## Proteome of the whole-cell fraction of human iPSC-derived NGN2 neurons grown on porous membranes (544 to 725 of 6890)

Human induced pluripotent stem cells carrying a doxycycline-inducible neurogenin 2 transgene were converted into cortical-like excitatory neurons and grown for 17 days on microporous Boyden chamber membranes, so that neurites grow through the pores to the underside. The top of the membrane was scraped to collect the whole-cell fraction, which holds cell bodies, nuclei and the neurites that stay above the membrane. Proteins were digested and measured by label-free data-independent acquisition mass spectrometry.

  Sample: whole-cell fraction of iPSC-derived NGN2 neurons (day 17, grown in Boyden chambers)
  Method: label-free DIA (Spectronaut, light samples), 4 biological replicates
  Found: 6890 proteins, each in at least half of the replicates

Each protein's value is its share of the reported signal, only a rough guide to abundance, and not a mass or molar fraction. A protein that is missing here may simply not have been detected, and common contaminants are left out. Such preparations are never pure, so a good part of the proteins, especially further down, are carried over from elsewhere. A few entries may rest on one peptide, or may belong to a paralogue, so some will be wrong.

rank,gene,name,abundance (%),seen_in,known_location
544,UGP2,UTP--glucose-1-phosphate uridylyltransferase,0.028,4/4,cytoplasm
545,RNH1,Ribonuclease inhibitor,0.028,4/4,cytoplasm and nucleus
546,RHOT1,Mitochondrial Rho GTPase 1,0.028,4/4,mitochondrion
547,NAGK,N-acetyl-D-glucosamine kinase,0.028,4/4,
548,OXCT1,"Succinyl-CoA:3-ketoacid coenzyme A transferase 1, mitochondrial",0.027,4/4,mitochondrion
549,SRM,Spermidine synthase,0.027,4/4,
550,STX2,Syntaxin-2,0.027,4/4,membrane
551,PUF60,Poly(U)-binding-splicing factor PUF60,0.027,4/4,nucleus
552,RBM39,RNA-binding protein 39,0.027,4/4,nucleus
553,NAGLU,Alpha-N-acetylglucosaminidase,0.027,4/4,lysosome
554,ARGLU1,Arginine and glutamate-rich protein 1,0.027,4/4,nucleus and chromosome
555,RSL1D1,Ribosomal L1 domain-containing protein 1,0.027,4/4,nucleus and nucleolus
556,TXNDC5,Thioredoxin domain-containing protein 5,0.027,4/4,endoplasmic reticulum
557,UBE2E3,Ubiquitin-conjugating enzyme E2 E3,0.027,4/4,nucleus and cytoplasm
558,MARS1,"Methionine--tRNA ligase, cytoplasmic",0.027,4/4,cytoplasm and cytosol
559,SF3B3,Splicing factor 3B subunit 3,0.027,4/4,nucleus
560,GLS,"Glutaminase kidney isoform, mitochondrial",0.027,4/4,mitochondrion and cytoplasm
561,PABPC4,Polyadenylate-binding protein 4,0.027,4/4,cytoplasm
562,CNDP2,Cytosolic non-specific dipeptidase,0.027,4/4,cytoplasm
563,PYGM,"Glycogen phosphorylase, muscle form",0.027,4/4,
564,HARS1,"Histidine--tRNA ligase, cytoplasmic",0.027,4/4,cytoplasm
565,AFG3L2,Mitochondrial inner membrane m-AAA protease component AFG3L2,0.027,4/4,mitochondrion
566,TNPO1,Transportin-1,0.027,4/4,cytoplasm and nucleus
567,EIF4G1,Eukaryotic translation initiation factor 4 gamma 1,0.027,4/4,cytoplasm and nucleus
568,SLC25A1,"Tricarboxylate transport protein, mitochondrial",0.026,4/4,mitochondrion
569,TXN,Thioredoxin,0.026,4/4,nucleus and cytoplasm
570,PABPN1,Polyadenylate-binding protein 2,0.026,4/4,nucleus and cytoplasm
571,HSPH1,Heat shock protein 105 kDa,0.026,4/4,cytoplasm
572,SLIRP,"SRA stem-loop-interacting RNA-binding protein, mitochondrial",0.026,4/4,mitochondrion and nucleus
573,RAC1,Ras-related C3 botulinum toxin substrate 1,0.026,4/4,cell membrane and melanosome
574,LRPPRC,"Leucine-rich PPR motif-containing protein, mitochondrial",0.026,4/4,mitochondrion and nucleus
575,ECH1,"Delta(3,5)-Delta(2,4)-dienoyl-CoA isomerase, mitochondrial",0.026,4/4,mitochondrion and peroxisome
576,IPO5,Importin-5,0.026,4/4,cytoplasm and nucleus
577,PSAT1,Phosphoserine aminotransferase,0.026,4/4,
578,GLB1,Beta-galactosidase,0.026,4/4,lysosome and cytoplasm
579,PFAS,Phosphoribosylformylglycinamidine synthase,0.026,4/4,cytoplasm
580,GDAP1,Ganglioside-induced differentiation-associated protein 1,0.026,4/4,mitochondrion and cytoplasm
581,LMAN2,Vesicular integral-membrane protein VIP36,0.026,4/4,endoplasmic reticulum and Golgi
582,ME2,"NAD-dependent malic enzyme, mitochondrial",0.026,4/4,mitochondrion
583,CORO2B,Coronin-2B,0.026,4/4,cytoplasm and cytoskeleton
584,MAP4,Microtubule-associated protein 4,0.026,4/4,cytoplasm and cytoskeleton
585,IGF2BP3,Insulin-like growth factor 2 mRNA-binding protein 3,0.026,4/4,nucleus and cytoplasm
586,PPME1,Protein phosphatase methylesterase 1,0.026,4/4,
587,OSTC,Oligosaccharyltransferase complex subunit OSTC,0.025,4/4,endoplasmic reticulum and membrane
588,CTBP2,C-terminal-binding protein 2,0.025,4/4,nucleus and synapse
589,YWHAH,14-3-3 protein eta,0.025,4/4,
590,WDR1,WD repeat-containing protein 1,0.025,4/4,cytoplasm and cytoskeleton
591,QDPR,Dihydropteridine reductase,0.025,4/4,
592,DPM1,Dolichol-phosphate mannosyltransferase subunit 1,0.025,4/4,endoplasmic reticulum
593,MAP1A,Microtubule-associated protein 1A,0.025,4/4,cytoplasm and cytoskeleton
594,QARS1,Glutamine--tRNA ligase,0.025,4/4,cytoplasm and cytosol
595,CACNG6,Voltage-dependent calcium channel gamma-6 subunit,0.025,4/4,cell membrane
596,STT3B,Dolichyl-diphosphooligosaccharide--protein glycosyltransferase subunit STT3B,0.025,4/4,endoplasmic reticulum
597,HDGFL3,Hepatoma-derived growth factor-related protein 3,0.025,4/4,nucleus
598,PSPC1,Paraspeckle component 1,0.025,4/4,nucleus and nucleolus
599,SEPTIN3,Neuronal-specific septin-3,0.025,4/4,cytoplasm and cytoskeleton
600,SRSF10,Serine/arginine-rich splicing factor 10,0.025,4/4,nucleus and cytoplasm
601,ERP44,Endoplasmic reticulum resident protein 44,0.025,4/4,endoplasmic reticulum
602,UQCRFS1,"Cytochrome b-c1 complex subunit Rieske, mitochondrial",0.025,4/4,mitochondrion
603,SNX3,Sorting nexin-3,0.025,4/4,early endosome and cytoplasmic vesicle
604,GNAZ,Guanine nucleotide-binding protein G(z) subunit alpha,0.025,4/4,membrane
605,FLNB,Filamin-B,0.025,4/4,cytoplasm and cell cortex
606,GNB1,Guanine nucleotide-binding protein G(I)/G(S)/G(T) subunit beta-1,0.025,4/4,
607,KDM2B,Lysine-specific demethylase 2B,0.025,3/4,nucleus and nucleolus
608,FARSA,Phenylalanine--tRNA ligase alpha subunit,0.025,4/4,cytoplasm
609,CALU,Calumenin,0.025,4/4,endoplasmic reticulum and Golgi
610,IMPA1,Inositol monophosphatase 1,0.025,4/4,cytoplasm
611,SYT1,Synaptotagmin-1,0.025,4/4,cytoplasmic vesicle and secretory vesicle membrane
612,SLC25A22,Mitochondrial glutamate carrier 1,0.025,4/4,mitochondrion
613,ATAT1,Alpha-tubulin N-acetyltransferase 1,0.025,4/4,cytoplasm and membrane
614,MAPK1,Mitogen-activated protein kinase 1,0.025,4/4,cytoplasm and cytoskeleton
615,CHODL,Chondrolectin,0.024,4/4,cytoplasm and membrane
616,HSD17B4,Peroxisomal multifunctional enzyme type 2,0.024,4/4,peroxisome
617,PTPA,Serine/threonine-protein phosphatase 2A activator,0.024,4/4,cytoplasm and nucleus
618,PPP1R7,Protein phosphatase 1 regulatory subunit 7,0.024,4/4,nucleus
619,AMZ2,Archaemetzincin-2,0.024,4/4,
620,CORO1B,Coronin-1B,0.024,4/4,cytoplasm and cytoskeleton
621,CDH2,Cadherin-2,0.024,4/4,cell membrane and sarcolemma
622,NDUFB4,NADH dehydrogenase [ubiquinone] 1 beta subcomplex subunit 4,0.024,4/4,mitochondrion
623,RPL8,Large ribosomal subunit protein uL2,0.024,4/4,cytoplasm
624,GNS,N-acetylglucosamine-6-sulfatase,0.024,4/4,lysosome
625,MVP,Major vault protein,0.024,4/4,cytoplasm and nucleus
626,STMN1,Stathmin,0.024,4/4,cytoplasm and cytoskeleton
627,PSMD12,26S proteasome non-ATPase regulatory subunit 12,0.024,4/4,
628,CSTB,Cystatin-B,0.024,4/4,cytoplasm and nucleus
629,DPYSL4,Dihydropyrimidinase-related protein 4,0.024,4/4,cytoplasm
630,SLC25A24,Mitochondrial adenyl nucleotide antiporter SLC25A24,0.024,4/4,mitochondrion
631,MTHFD1,"C-1-tetrahydrofolate synthase, cytoplasmic",0.024,4/4,cytoplasm
632,PAFAH1B1,Platelet-activating factor acetylhydrolase IB subunit beta,0.024,4/4,cytoplasm and cytoskeleton
633,SNRNP200,U5 small nuclear ribonucleoprotein 200 kDa helicase,0.024,4/4,nucleus
634,DBI,Acyl-CoA-binding protein,0.024,4/4,endoplasmic reticulum and Golgi
635,EIF2S3,Eukaryotic translation initiation factor 2 subunit 3,0.024,4/4,cytoplasm and cytosol
636,CYC1,"Cytochrome c1, heme protein, mitochondrial",0.024,4/4,mitochondrion
637,GMPS,GMP synthase [glutamine-hydrolyzing],0.024,4/4,cytoplasm and cytosol
638,GLO1,Lactoylglutathione lyase,0.024,4/4,
639,NOMO3/NOMO2,BOS complex subunit NOMO3,0.024,4/4,endoplasmic reticulum
640,PCK2,"Phosphoenolpyruvate carboxykinase [GTP], mitochondrial",0.024,4/4,mitochondrion
641,GDAP1L1,Ganglioside-induced differentiation-associated protein 1-like 1,0.023,4/4,
642,DECR1,"2,4-dienoyl-CoA reductase [(3E)-enoyl-CoA-producing], mitochondrial",0.023,4/4,mitochondrion
643,NPC2,NPC intracellular cholesterol transporter 2,0.023,4/4,secreted and endoplasmic reticulum
644,BUB3,Mitotic checkpoint protein BUB3,0.023,4/4,nucleus and chromosome
645,MOGS,Mannosyl-oligosaccharide glucosidase,0.023,4/4,endoplasmic reticulum
646,CUL3,Cullin-3,0.023,4/4,nucleus and Golgi
647,PFKM,"ATP-dependent 6-phosphofructokinase, muscle type",0.023,4/4,cytoplasm
648,UBE2K,Ubiquitin-conjugating enzyme E2 K,0.023,4/4,cytoplasm
649,GSTM4,Glutathione S-transferase Mu 4,0.023,4/4,cytoplasm
650,NMT1,Glycylpeptide N-tetradecanoyltransferase 1,0.023,4/4,cytoplasm and cytosol
651,RAD1,Cell cycle checkpoint protein RAD1,0.023,4/4,nucleus
652,HADHA,"Trifunctional enzyme subunit alpha, mitochondrial",0.023,4/4,mitochondrion
653,SEC31A,Protein transport protein Sec31A,0.023,4/4,cytoplasm and cytoplasmic vesicle
654,GSTA4,Glutathione S-transferase A4,0.023,4/4,cytoplasm
655,RALA,Ras-related protein Ral-A,0.023,4/4,cell membrane and cleavage furrow
656,EML4,Echinoderm microtubule-associated protein-like 4,0.023,4/4,cytoplasm and cytoskeleton
657,AP2S1,AP-2 complex subunit sigma,0.023,4/4,cell membrane and membrane
658,ESD,S-formylglutathione hydrolase,0.023,4/4,cytoplasm and cytoplasmic vesicle
659,IGFBPL1,Insulin-like growth factor-binding protein-like 1,0.023,4/4,secreted
660,NCDN,Neurochondrin,0.023,4/4,cytoplasm and cytosol
661,TPP2,Tripeptidyl-peptidase 2,0.022,4/4,cytoplasm and nucleus
662,CDC42,Cell division control protein 42 homolog,0.022,4/4,cell membrane and cytoplasm
663,NACA,"Nascent polypeptide-associated complex subunit alpha, muscle-specific form",0.022,4/4,cytoplasm and nucleus
664,SYNGR1,Synaptogyrin-1,0.022,4/4,cytoplasmic vesicle and secretory vesicle
665,DNAJB11,DnaJ homolog subfamily B member 11,0.022,4/4,endoplasmic reticulum
666,RTCB,RNA-splicing ligase RtcB homolog,0.022,4/4,nucleus and cytoplasm
667,RABL3,Rab-like protein 3,0.022,4/4,
668,PCCB,"Propionyl-CoA carboxylase beta chain, mitochondrial",0.022,4/4,mitochondrion
669,PAK2,Serine/threonine-protein kinase PAK 2,0.022,4/4,cytoplasm and nucleus
670,TUBB4A,Tubulin beta-4A chain,0.022,4/4,cytoplasm and cytoskeleton
671,WDR77,Methylosome protein WDR77,0.022,4/4,nucleus and cytoplasm
672,LUC7L,Putative RNA-binding protein Luc7-like 1,0.022,4/4,
673,CYB5R1,NADH-cytochrome b5 reductase 1,0.022,4/4,membrane
674,ATP1B3,Sodium/potassium-transporting ATPase subunit beta-3,0.022,4/4,apical cell membrane and basolateral cell membrane
675,ACAT1,"Acetyl-CoA acetyltransferase, mitochondrial",0.022,4/4,mitochondrion
676,ACTR2,Actin-related protein 2,0.022,4/4,cytoplasm and cytoskeleton
677,FH,"Fumarate hydratase, mitochondrial",0.022,4/4,mitochondrion and cytoplasm
678,ARPC1A,Actin-related protein 2/3 complex subunit 1A,0.022,4/4,cytoplasm and cytoskeleton
679,CKAP5,Cytoskeleton-associated protein 5,0.022,4/4,cytoplasm and cytoskeleton
680,COPB1,Coatomer subunit beta,0.022,4/4,cytoplasm and Golgi
681,GPX1,Glutathione peroxidase 1,0.022,4/4,cytoplasm and mitochondrion
682,IDH3A,"Isocitrate dehydrogenase [NAD] subunit alpha, mitochondrial",0.022,4/4,mitochondrion
683,FUS,RNA-binding protein FUS,0.022,4/4,nucleus
684,CDS2,Phosphatidate cytidylyltransferase 2,0.021,4/4,endoplasmic reticulum
685,SDHA,"Succinate dehydrogenase [ubiquinone] flavoprotein subunit, mitochondrial",0.021,4/4,mitochondrion
686,NT5DC2,5'-nucleotidase domain-containing protein 2,0.021,4/4,cytoplasm
687,RPL30,Large ribosomal subunit protein eL30,0.021,4/4,cytoplasm
688,ABHD10,"Palmitoyl-protein thioesterase ABHD10, mitochondrial",0.021,4/4,mitochondrion
689,ATP6V1E1,V-type proton ATPase subunit E 1,0.021,4/4,apical cell membrane and cytoplasmic vesicle
690,CEP170,Centrosomal protein of 170 kDa,0.021,4/4,cytoplasm and cytoskeleton
691,AP2B1,AP-2 complex subunit beta,0.021,4/4,cell membrane and membrane
692,SLC2A3,"Solute carrier family 2, facilitated glucose transporter member 3",0.021,4/4,cell membrane and perikaryon
693,ONECUT3,One cut domain family member 3,0.021,4/4,nucleus
694,NACAD,NAC-alpha domain-containing protein 1,0.021,4/4,cytoplasm and nucleus
695,STOML2,"Stomatin-like protein 2, mitochondrial",0.021,4/4,cell membrane and mitochondrion
696,SPIN1,Spindlin-1,0.021,4/4,nucleus and nucleolus
697,TMEM97,Sigma intracellular receptor 2,0.021,4/4,rough endoplasmic reticulum membrane and nucleus
698,FADS2,Acyl-CoA 6-desaturase,0.021,4/4,endoplasmic reticulum
699,ETFA,"Electron transfer flavoprotein subunit alpha, mitochondrial",0.021,4/4,mitochondrion
700,MYO18A,Unconventional myosin-XVIIIa,0.021,4/4,Golgi and cytoplasm
701,FKBP2,Peptidyl-prolyl cis-trans isomerase FKBP2,0.021,4/4,endoplasmic reticulum
702,STXBP1,Syntaxin-binding protein 1,0.021,4/4,cytoplasm and cytosol
703,FN3K,Fructosamine-3-kinase,0.021,4/4,
704,TMEM35A,Novel acetylcholine receptor chaperone,0.021,4/4,peroxisome and cytoplasmic vesicle
705,AMPD2,AMP deaminase 2,0.021,4/4,
706,TMEM167A,Protein kish-A,0.021,4/4,Golgi
707,NDUFA4,Cytochrome c oxidase subunit NDUFA4,0.021,4/4,mitochondrion
708,FLNA,Filamin-A,0.021,4/4,cytoplasm and cell cortex
709,BSG,Basigin,0.021,4/4,melanosome and cell membrane
710,COPB2,Coatomer subunit beta',0.021,4/4,cytoplasm and cytosol
711,ATP2B1,Plasma membrane calcium-transporting ATPase 1,0.021,4/4,cell membrane and basolateral cell membrane
712,EIF3D,Eukaryotic translation initiation factor 3 subunit D,0.02,4/4,cytoplasm
713,MLEC,Malectin,0.02,4/4,endoplasmic reticulum
714,TCAF1,TRPM8 channel-associated factor 1,0.02,4/4,cell membrane
715,PQBP1,Polyglutamine-binding protein 1,0.02,4/4,nucleus and cytoplasmic granule
716,AASDHPPT,L-aminoadipate-semialdehyde dehydrogenase-phosphopantetheinyl transferase,0.02,4/4,cytoplasm and cytosol
717,ATP2A2,Sarcoplasmic/endoplasmic reticulum calcium ATPase 2,0.02,4/4,endoplasmic reticulum and sarcoplasmic reticulum membrane
718,G6PD,Glucose-6-phosphate 1-dehydrogenase,0.02,4/4,cytoplasm and cytosol
719,PTGES3,Prostaglandin E synthase 3,0.02,4/4,cytoplasm
720,SELENOH,Selenoprotein H,0.02,4/4,
721,GRHPR,Glyoxylate reductase/hydroxypyruvate reductase,0.02,4/4,
722,EIF2S2,Eukaryotic translation initiation factor 2 subunit 2,0.02,4/4,cytoplasm and cytosol
723,TIMM50,Mitochondrial import inner membrane translocase subunit TIM50,0.02,4/4,mitochondrion and nucleus
724,GSTO1,Glutathione S-transferase omega-1,0.02,4/4,cytoplasm and cytosol
725,CAP1,Adenylyl cyclase-associated protein 1,0.02,4/4,cell membrane